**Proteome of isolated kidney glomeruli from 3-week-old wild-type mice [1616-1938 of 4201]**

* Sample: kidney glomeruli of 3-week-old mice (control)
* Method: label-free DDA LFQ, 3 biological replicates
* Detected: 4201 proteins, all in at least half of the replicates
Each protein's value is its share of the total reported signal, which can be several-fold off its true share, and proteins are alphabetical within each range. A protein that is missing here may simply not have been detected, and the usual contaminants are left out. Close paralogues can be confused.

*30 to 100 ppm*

| gene | accession | description |
| --- | --- | --- |
| Abcb7 | Q61102 | Iron-sulfur clusters transporter ABCB7, mitochondrial |
| Abi1 | Q8CBW3 | Abl interactor 1 |
| Acbd3 | Q8BMP6 | Golgi resident protein GCP60 |
| Acot2 | Q9QYR9 | Acyl-coenzyme A thioesterase 2, mitochondrial |
| Acyp1 | P56376 | Acylphosphatase-1 |
| Adck1 | Q9D0L4 | AarF domain-containing protein kinase 1 |
| Akr1b10 | G5E895 | aldose reductase |
| Akr1e2 | Q9DCT1 | 1,5-anhydro-D-fructose reductase |
| Ampd3 | O08739 | AMP deaminase 3 |
| Aoc3 | O70423 | Amine oxidase [copper-containing] 3 |
| Ap2s1 | P62743 | AP-2 complex subunit sigma |
| Apoo | Q9DCZ4 | MICOS complex subunit Mic26 |
| Arfgef1 | G3X9K3 | Brefeldin A-inhibited guanine nucleotide-exchange protein 1 |
| Arfip1 | G5E8V9 | Arfaptin-1 |
| Arhgap18 | Q8K0Q5 | Rho GTPase-activating protein 18 |
| Arhgef1 | Q61210 | Rho guanine nucleotide exchange factor 1 |
| Arhgef17 | Q80U35 | Rho guanine nucleotide exchange factor 17 |
| Arhgef2 | Q60875 | Rho guanine nucleotide exchange factor 2 |
| Arl3 | Q9WUL7 | ADP-ribosylation factor-like protein 3 |
| Arl6ip1 | Q9JKW0 | ADP-ribosylation factor-like protein 6-interacting protein 1 |
| Arpc5l | Q9D898 | Actin-related protein 2/3 complex subunit 5-like protein |
| Arvcf | P98203 | Splicing regulator ARVCF |
| Asap2 | Q7SIG6 | Arf-GAP with SH3 domain, ANK repeat and PH domain-containing protein 2 |
| Atp13a1 | Q9EPE9 | Endoplasmic reticulum transmembrane helix translocase |
| Atp2b4 | Q6Q477 | Plasma membrane calcium-transporting ATPase 4 |
| Atp6v1f | Q9D1K2 | V-type proton ATPase subunit F |
| Atxn10 | P28658 | Ataxin-10 |
| Bgn | P28653 | Biglycan |
| Bsnd | Q8VIM4 | Barttin |
| Btf3 | Q64152 | Transcription factor BTF3 |
| Bub3 | Q9WVA3 | Mitotic checkpoint protein BUB3 |
| Bzw2 | Q91VK1 | eIF5-mimic protein 1 |
| Ca4 | Q64444 | Carbonic anhydrase 4 |
| Cbx1 | P83917 | Chromobox protein homolog 1 |
| Cbx5 | Q61686 | Chromobox protein homolog 5 |
| Ccar1 | Q8CH18 | Cell division cycle and apoptosis regulator protein 1 |
| Ccdc90b | Q8C3X2 | Coiled-coil domain-containing protein 90B, mitochondrial |
| Ccny | Q8BGU5 | Cyclin-Y |
| Cd63 | P41731 | CD63 antigen |
| Cd81 | P35762 | CD81 antigen |
| Cd82 | P40237 | CD82 antigen |
| Cdh5 | P55284 | Cadherin-5 |
| Cds2 | Q99L43 | Phosphatidate cytidylyltransferase 2 |
| Cers2 | Q924Z4 | Ceramide synthase 2 |
| Cfl2 | P45591 | Cofilin-2 |
| Chordc1 | Q9D1P4 | Cysteine and histidine-rich domain-containing protein 1 |
| Chp1 | P61022 | Calcineurin B homologous protein 1 |
| Cisd2 | Q9CQB5 | CDGSH iron-sulfur domain-containing protein 2 |
| Clasp2 | Q8BRT1 | CLIP-associating protein 2 |
| Clip2 | Q9Z0H8 | CAP-Gly domain-containing linker protein 2 |
| Clpx | Q9JHS4 | ATP-dependent clpX-like chaperone, mitochondrial |
| Cnn2 | Q08093 | Calponin-2 |
| Coasy | Q9DBL7 | Bifunctional coenzyme A synthase |
| Cobll1 | Q3UMF0 | Cordon-bleu protein-like 1 |
| Copg2 | Q9QXK3 | Coatomer subunit gamma-2 |
| Cops3 | O88543 | COP9 signalosome complex subunit 3 |
| Cops4 | O88544 | COP9 signalosome complex subunit 4 |
| Cops7a | Q9CZ04 | COP9 signalosome complex subunit 7a |
| Cox6b1 | P56391 | Cytochrome c oxidase subunit 6B1 |
| Cpox | P36552 | Oxygen-dependent coproporphyrinogen-III oxidase, mitochondrial |
| Cpsf6 | Q6NVF9 | Cleavage and polyadenylation specificity factor subunit 6 |
| Crip1 | P63254 | Cysteine-rich protein 1 |
| Cryab | P23927 | Alpha-crystallin B chain |
| Ctbp2 | P56546 | C-terminal-binding protein 2 |
| Cul1 | Q9WTX6 | Cullin-1 |
| Cul2 | Q9D4H8 | Cullin-2 |
| Cxadr | P97792 | Coxsackievirus and adenovirus receptor homolog |
| Cyrib | Q921M7 | CYFIP-related Rac1 interactor B |
| Czib | Q8BHG2 | CXXC motif containing zinc binding protein |
| Dap3 | Q9ER88 | Small ribosomal subunit protein mS29 |
| Dazap1 | Q9JII5 | DAZ-associated protein 1 |
| Dbi | P31786 | Acyl-CoA-binding protein |
| Dctn4 | Q8CBY8 | Dynactin subunit 4 |
| Ddx3x/D1Pas1 | Q62167 | ATP-dependent RNA helicase DDX3X |
| Dglucy | Q8BH86 | D-glutamate cyclase, mitochondrial |
| Dhfr | P00375 | Dihydrofolate reductase |
| Dnaja3 | Q99M87 | DnaJ homolog subfamily A member 3, mitochondrial |
| Echdc3 | Q9D7J9 | Enoyl-CoA hydratase domain-containing protein 3, mitochondrial |
| Egf | P01132 | Pro-epidermal growth factor |
| Eif1/Eif1b | P48024 | Eukaryotic translation initiation factor 1 |
| Eif1ax | Q8BMJ3 | Eukaryotic translation initiation factor 1A, X-chromosomal |
| Eif2a | Q8BJW6 | Eukaryotic translation initiation factor 2A |
| Eif3f | Q9DCH4 | Eukaryotic translation initiation factor 3 subunit F |
| Eif4e | P63073 | Eukaryotic translation initiation factor 4E |
| Elmo1 | Q8BPU7 | Engulfment and cell motility protein 1 |
| Epb41 | P48193 | Protein 4.1 |
| Eps15l1 | Q60902 | Epidermal growth factor receptor substrate 15-like 1 |
| Ero1a | Q8R180 | ERO1-like protein alpha |
| Ewsr1 | Q61545 | RNA-binding protein EWS |
| Exoc4 | O35382 | Exocyst complex component 4 |
| Fabp5 | Q05816 | Fatty acid-binding protein 5 |
| Fam98b | Q80VD1 | Protein FAM98B |
| Fblim1 | Q71FD7 | Filamin-binding LIM protein 1 |
| Fdps | Q920E5 | Farnesyl pyrophosphate synthase |
| Fkbp5 | Q64378 | Peptidyl-prolyl cis-trans isomerase FKBP5 |
| Fkbp8 | O35465 | Peptidyl-prolyl cis-trans isomerase FKBP8 |
| Fmo5 | P97872 | Flavin-containing monooxygenase 5 |
| Fundc2 | Q9D6K8 | FUN14 domain-containing protein 2 |
| Galk1 | Q9R0N0 | Galactokinase |
| Galk2 | Q68FH4 | N-acetylgalactosamine kinase |
| Gclm | O09172 | Glutamate--cysteine ligase regulatory subunit |
| Git1 | Q68FF6 | ARF GTPase-activating protein GIT1 |
| Glrx3 | Q9CQM9 | Glutaredoxin-3 |
| Glyr1 | Q922P9 | Cytokine-like nuclear factor N-PAC |
| Gm2a | Q60648 | Ganglioside GM2 activator |
| Gmds | Q8K0C9 | GDP-mannose 4,6 dehydratase |
| Gmpr | Q9DCZ1 | GMP reductase 1 |
| Gnpda1 | O88958 | Glucosamine-6-phosphate deaminase 1 |
| Golga2 | Q921M4 | Golgin subfamily A member 2 |
| Gphn | Q8BUV3 | Gephyrin |
| Gucy1a1 | Q9ERL9 | Guanylate cyclase soluble subunit alpha-1 |
| H1f10 | Q80ZM5 | H1 histone family, member X |
| H2-K1 | P01901 | H-2 class I histocompatibility antigen, K-B alpha chain |
| Hacl1 | Q9QXE0 | 2-hydroxyacyl-CoA lyase 1 |
| Hcfc1 | Q61191 | Host cell factor 1 |
| Hdac1 | O09106 | Histone deacetylase 1 |
| Hdgfl2 | Q3UMU9 | Hepatoma-derived growth factor-related protein 2 |
| Hdgfl3 | Q9JMG7 | Hepatoma-derived growth factor-related protein 3 |
| Hgs | Q99LI8 | Hepatocyte growth factor-regulated tyrosine kinase substrate |
| Hm13 | Q9D8V0 | Signal peptide peptidase |
| Hmgcs2 | P54869 | Hydroxymethylglutaryl-CoA synthase, mitochondrial |
| Hnrnpdl | Q9Z130 | Heterogeneous nuclear ribonucleoprotein D-like |
| Hnrnph3 | D3YWT1 | Heterogeneous nuclear ribonucleoprotein H3 |
| Icam2 | P35330 | Intercellular adhesion molecule 2 |
| Inmt | P40936 | Indolethylamine N-methyltransferase |
| Inpp5b | Q8K337 | Type II inositol 1,4,5-trisphosphate 5-phosphatase |
| Ipo9 | Q91YE6 | Importin-9 |
| Isoc2a | P85094 | Isochorismatase domain-containing protein 2A |
| Itgb5 | O70309 | Integrin beta-5 |
| Itm2b | O89051 | Integral membrane protein 2B |
| Itsn2 | Q9Z0R6 | Intersectin-2 |
| Kank1 | E9Q238 | KN motif and ankyrin repeat domains 1 |
| Kank3 | Q9Z1P7 | KN motif and ankyrin repeat domain-containing protein 3 |
| Kif13b | E9Q4K7 | Kinesin-like protein |
| Kif21a | Q9QXL2 | Kinesin-like protein KIF21A |
| Kirrel1 | Q80W68 | Kin of IRRE-like protein 1 |
| Kpna3 | O35344 | Importin subunit alpha-4 |
| Krt8 | P11679 | Keratin, type II cytoskeletal 8 |
| Kyat3 | Q71RI9 | Kynurenine--oxoglutarate transaminase 3 |
| Lactb | Q9EP89 | Serine beta-lactamase-like protein LACTB, mitochondrial |
| Lancl2 | Q9JJK2 | LanC-like protein 2 |
| Lars1 | Q8BMJ2 | Leucine--tRNA ligase, cytoplasmic |
| Lgals9 | O08573 | Galectin-9 |
| Lnpep | Q8C129 | Leucyl-cystinyl aminopeptidase |
| Lpcat3 | Q91V01 | Lysophospholipid acyltransferase 5 |
| Lrp1 | Q91ZX7 | Prolow-density lipoprotein receptor-related protein 1 |
| Lrrc8a | Q80WG5 | Volume-regulated anion channel subunit LRRC8A |
| Luc7l3 | Q5SUF2 | Luc7-like protein 3 |
| Lyn | P25911 | Tyrosine-protein kinase Lyn |
| Lyplal1 | Q3UFF7 | Lysophospholipase-like protein 1 |
| Maoa | Q64133 | Amine oxidase [flavin-containing] A |
| Map4k4 | P97820 | Mitogen-activated protein kinase kinase kinase kinase 4 |
| Mapk14 | P47811 | Mitogen-activated protein kinase 14 |
| Mark2 | Q05512 | Serine/threonine-protein kinase MARK2 |
| Mep1b | Q61847 | Meprin A subunit beta |
| Mertk | Q60805 | Tyrosine-protein kinase Mer |
| Mgll | O35678 | Monoglyceride lipase |
| Mgst3 | Q9CPU4 | Glutathione S-transferase 3, mitochondrial |
| Miox | Q9QXN5 | Inositol oxygenase |
| Mndal | D0QMC3 | Myeloid cell nuclear differentiation antigen-like protein |
| Mogs | Q80UM7 | Mannosyl-oligosaccharide glucosidase |
| Mrpl13 | Q9D1P0 | Large ribosomal subunit protein uL13m |
| Mrps27 | Q8BK72 | Small ribosomal subunit protein mS27 |
| Mrps6 | P58064 | Small ribosomal subunit protein bS6m |
| Mrps7 | Q80X85 | Small ribosomal subunit protein uS7m |
| Mtnd1 | P03888 | NADH-ubiquinone oxidoreductase chain 1 |
| Myef2 | Q8C854 | Myelin expression factor 2 |
| Myg1 | Q9JK81 | MYG1 exonuclease |
| Naalad2 | Q9CZR2 | N-acetylated-alpha-linked acidic dipeptidase 2 |
| Nae1 | Q8VBW6 | NEDD8-activating enzyme E1 regulatory subunit |
| Nagk | Q9QZ08 | N-acetyl-D-glucosamine kinase |
| Napsa | O09043 | Napsin-A |
| Nasp | Q99MD9 | Nuclear autoantigenic sperm protein |
| Naxd | Q9CZ42 | ATP-dependent (S)-NAD(P)H-hydrate dehydratase |
| Ncstn | P57716 | Nicastrin |
| Ndufb9 | Q9CQJ8 | NADH dehydrogenase [ubiquinone] 1 beta subcomplex subunit 9 |
| Nid2 | O88322 | Nidogen-2 |
| Npc2 | Q9Z0J0 | NPC intracellular cholesterol transporter 2 |
| Npr1 | P18293 | Atrial natriuretic peptide receptor 1 |
| Nqo2 | Q9JI75 | Ribosyldihydronicotinamide dehydrogenase [quinone] |
| Nras | P08556 | GTPase NRas |
| Nrdc | Q8BHG1 | Nardilysin |
| Nsdhl | Q9R1J0 | Sterol-4-alpha-carboxylate 3-dehydrogenase, decarboxylating |
| Nub1 | P54729 | NEDD8 ultimate buster 1 |
| Nudt21 | Q9CQF3 | Cleavage and polyadenylation specificity factor subunit 5 |
| Ogfod3 | Q9D136 | 2-oxoglutarate and iron-dependent oxygenase domain-containing protein 3 |
| Ogt | Q8CGY8 | UDP-N-acetylglucosamine--peptide N-acetylglucosaminyltransferase 110 kDa subunit |
| Optn | Q8K3K8 | Optineurin |
| Pacs1 | Q8K212 | Phosphofurin acidic cluster sorting protein 1 |
| Pald1 | P70261 | Paladin |
| Parvb | Q9ES46 | Beta-parvin |
| Pdap1 | Q3UHX2 | 28 kDa heat- and acid-stable phosphoprotein |
| Pdcd6 | P12815 | Programmed cell death protein 6 |
| Pde2a | Q922S4 | cGMP-dependent 3',5'-cyclic phosphodiesterase |
| Pdlim7 | Q3TJD7 | PDZ and LIM domain protein 7 |
| Phgdh | Q61753 | D-3-phosphoglycerate dehydrogenase |
| Pip4k2a | O70172 | Phosphatidylinositol 5-phosphate 4-kinase type-2 alpha |
| Pkp4 | Q68FH0 | Plakophilin-4 |
| Plcb1 | Q9Z1B3 | 1-phosphatidylinositol 4,5-bisphosphate phosphodiesterase beta-1 |
| Plcl1 | Q3USB7 | Inactive phospholipase C-like protein 1 |
| Plod2 | Q9R0B9 | Procollagen-lysine,2-oxoglutarate 5-dioxygenase 2 |
| Pnpt1 | Q8K1R3 | Polyribonucleotide nucleotidyltransferase 1, mitochondrial |
| Ppfibp1 | Q8C8U0 | Liprin-beta-1 |
| Ppic | P30412 | Peptidyl-prolyl cis-trans isomerase C |
| Ppid | Q9CR16 | Peptidyl-prolyl cis-trans isomerase D |
| Ppp1r12c | Q3UMT1 | Protein phosphatase 1 regulatory subunit 12C |
| Ppp2cb | P62715 | Serine/threonine-protein phosphatase 2A catalytic subunit beta isoform |
| Ppp2r5a | Q6PD03 | Serine/threonine-protein phosphatase 2A 56 kDa regulatory subunit alpha isoform |
| Prkaa1 | Q5EG47 | 5'-AMP-activated protein kinase catalytic subunit alpha-1 |
| Prkar1a | Q9DBC7 | cAMP-dependent protein kinase type I-alpha regulatory subunit |
| Prkci | Q62074 | Protein kinase C iota type |
| Prkg1 | P0C605 | cGMP-dependent protein kinase 1 |
| Prkra | Q9WTX2 | Interferon-inducible double-stranded RNA-dependent protein kinase activator A |
| Prodh2 | Q8VCZ9 | Hydroxyproline dehydrogenase |
| Prpf40a | Q9R1C7 | Pre-mRNA-processing factor 40 homolog A |
| Psip1 | Q99JF8 | PC4 and SFRS1-interacting protein |
| Psmb2 | Q9R1P3 | Proteasome subunit beta type-2 |
| Ptgs1 | P22437 | Prostaglandin G/H synthase 1 |
| Ptk7 | Q8BKG3 | Inactive tyrosine-protein kinase 7 |
| Ptpn23 | Q6PB44 | Tyrosine-protein phosphatase non-receptor type 23 |
| Puf60 | Q3UEB3 | Poly(U)-binding-splicing factor PUF60 |
| Pycr3 | Q9DCC4 | Pyrroline-5-carboxylate reductase 3 |
| Qki | Q9QYS9 | KH domain-containing RNA-binding protein QKI |
| Rab11fip1 | Q9D620 | Rab11 family-interacting protein 1 |
| Rab18 | P35293 | Ras-related protein Rab-18 |
| Rab3b | Q9CZT8 | Ras-related protein Rab-3B |
| Rab5c | P35278 | Ras-related protein Rab-5C |
| Rad23b | P54728 | UV excision repair protein RAD23 homolog B |
| Rbbp7 | Q60973 | Histone-binding protein RBBP7 |
| Rbm47 | Q91WT8 | RNA-binding protein 47 |
| Rcc1 | Q8VE37 | Regulator of chromosome condensation |
| Rcc2 | Q8BK67 | Protein RCC2 |
| Rer1 | Q9CQU3 | Protein RER1 |
| Retsat | Q64FW2 | All-trans-retinol 13,14-reductase |
| Rhot1 | Q8BG51 | Mitochondrial Rho GTPase 1 |
| Rigi | Q6Q899 | Antiviral innate immune response receptor RIG-I |
| S100a11 | P50543 | Protein S100-A11 |
| S100a4 | P07091 | Protein S100-A4 |
| Samd9l | Q69Z37 | Sterile alpha motif domain-containing protein 9-like |
| Sart3 | Q9JLI8 | Spliceosome associated factor 3, U4/U6 recycling protein |
| Scamp1 | Q8K021 | Secretory carrier-associated membrane protein 1 |
| Scamp2 | Q9ERN0 | Secretory carrier-associated membrane protein 2 |
| Scarb2 | O35114 | Lysosome membrane protein 2 |
| Scfd1 | Q8BRF7 | Sec1 family domain-containing protein 1 |
| Scrib | Q80U72 | Protein scribble homolog |
| Sec23b | Q9D662 | Protein transport protein Sec23B |
| Sec23ip | Q6NZC7 | SEC23-interacting protein |
| Sec61b | Q9CQS8 | Protein transport protein Sec61 subunit beta |
| Sec63 | Q8VHE0 | Translocation protein SEC63 homolog |
| Serhl | Q9EPB5 | Serine hydrolase-like protein |
| Serpinb6b | O08804 | NK13 |
| Sgpl1 | Q8R0X7 | Sphingosine-1-phosphate lyase 1 |
| Sh2d4a | Q9D7V1 | SH2 domain-containing protein 4A |
| Sh3bgrl2 | Q8BG73 | SH3 domain-binding glutamic acid-rich-like protein 2 |
| Sh3bgrl3 | Q91VW3 | SH3 domain-binding glutamic acid-rich-like protein 3 |
| Sh3gl1 | Q62419 | Endophilin-A2 |
| Sirt2 | Q8VDQ8 | NAD-dependent protein deacetylase sirtuin-2 |
| Slc22a12 | Q8CFZ5 | Solute carrier family 22 member 12 |
| Slc22a2 | O70577 | Solute carrier family 22 member 2 |
| Slc22a6 | Q8VC69 | Solute carrier family 22 member 6 |
| Slc23a1 | Q9Z2J0 | Solute carrier family 23 member 1 |
| Slc25a24 | Q8BMD8 | Mitochondrial adenyl nucleotide antiporter SLC25A24 |
| Slc25a35 | Q5SWT3 | Solute carrier family 25 member 35 |
| Slc5a1 | Q8C3K6 | Sodium/glucose cotransporter 1 |
| Slc67a1 | Q78KK3 | Solute carrier family 22 member 18 |
| Slc6a18 | O88576 | Sodium-dependent neutral amino acid transporter B(0)AT3 |
| Slc6a19 | Q9D687 | Sodium-dependent neutral amino acid transporter B(0)AT1 |
| Slc6a6 | O35316 | Sodium- and chloride-dependent taurine transporter |
| Slfn5 | Q8CBA2 | Schlafen family member 5 |
| Smarca4 | Q3TKT4 | SWI/SNF-related matrix-associated actin-dependent regulator of chromatin subfamily A member 4 |
| Smchd1 | Q6P5D8 | Structural maintenance of chromosomes flexible hinge domain-containing protein 1 |
| Snrpf | P62307 | Small nuclear ribonucleoprotein F |
| Sntb1 | Q99L88 | Beta-1-syntrophin |
| Spr | Q64105 | Sepiapterin reductase |
| Srp68 | Q8BMA6 | Signal recognition particle subunit SRP68 |
| Srpra | Q9DBG7 | Signal recognition particle receptor subunit alpha |
| Srrm2 | Q8BTI8 | Serine/arginine repetitive matrix protein 2 |
| Srsf5 | O35326 | Serine/arginine-rich splicing factor 5 |
| Stag2 | O35638 | Cohesin subunit SA-2 |
| Stoml2 | Q99JB2 | Stomatin-like protein 2, mitochondrial |
| Strn3 | Q9ERG2 | Striatin-3 |
| Stx12 | Q9ER00 | Syntaxin-12 |
| Stx4 | P70452 | Syntaxin-4 |
| Stx7 | O70439 | Syntaxin-7 |
| Stxbp3 | Q60770 | Syntaxin-binding protein 3 |
| Sugct | Q7TNE1 | Succinyl-CoA:glutarate CoA-transferase |
| Sult1c2 | Q9D939 | Sulfotransferase 1C2 |
| Surf4 | Q64310 | Surfeit locus protein 4 |
| Syne1 | Q6ZWR6 | Nesprin-1 |
| Tanc1 | Q0VGY8 | Protein TANC1 |
| Tbcb | Q9D1E6 | Tubulin-folding cofactor B |
| Tbcd | Q8BYA0 | Tubulin-specific chaperone D |
| Tfam | P40630 | Transcription factor A, mitochondrial |
| Tfrc | Q62351 | Transferrin receptor protein 1 |
| Thumpd1 | Q99J36 | THUMP domain-containing protein 1 |
| Tmem33 | Q9CR67 | Transmembrane protein 33 |
| Tmtc3 | Q8BRH0 | Protein O-mannosyl-transferase TMTC3 |
| Tmx1 | Q8VBT0 | Thioredoxin-related transmembrane protein 1 |
| Tom1l2 | Q5SRX1 | TOM1-like protein 2 |
| Tpk1 | Q9R0M5 | Thiamine pyrophosphokinase 1 |
| Tpmt | O55060 | Thiopurine S-methyltransferase |
| Tpp2 | Q64514 | Tripeptidyl-peptidase 2 |
| Trim25 | Q61510 | E3 ubiquitin/ISG15 ligase TRIM25 |
| Triobp | Q99KW3 | TRIO and F-actin-binding protein |
| Trip12 | G5E870 | E3 ubiquitin-protein ligase TRIP12 |
| Trnt1 | Q8K1J6 | CCA tRNA nucleotidyltransferase 1, mitochondrial |
| Tsfm | Q9CZR8 | Elongation factor Ts, mitochondrial |
| Ttc38 | A3KMP2 | Tetratricopeptide repeat protein 38 |
| U2af1 | Q9D883 | Splicing factor U2AF 35 kDa subunit |
| Uap1l1 | Q3TW96 | UDP-N-acetylhexosamine pyrophosphorylase-like protein 1 |
| Uba3 | Q8C878 | NEDD8-activating enzyme E1 catalytic subunit |
| Ube3a | O08759 | Ubiquitin-protein ligase E3A |
| Ugt1a10 | E9PXN7 | UDP-glucuronosyltransferase |
| Umps | P13439 | Uridine 5'-monophosphate synthase |
| Upp1 | P52624 | Uridine phosphorylase 1 |
| Vps26b | Q8C0E2 | Vacuolar protein sorting-associated protein 26B |
| Vps36 | Q91XD6 | Vacuolar protein-sorting-associated protein 36 |
| Vps45 | P97390 | Vacuolar protein sorting-associated protein 45 |
| Wasf2 | Q8BH43 | Actin-binding protein WASF2 |
| Wdr11 | Q8K1X1 | WD repeat-containing protein 11 |
| Xpnpep2 | B1AVD1 | Xaa-Pro aminopeptidase 2 |
| Xpo7 | Q9EPK7 | Exportin-7 |
| Znf185 | Q62394 | Zinc finger protein 185 |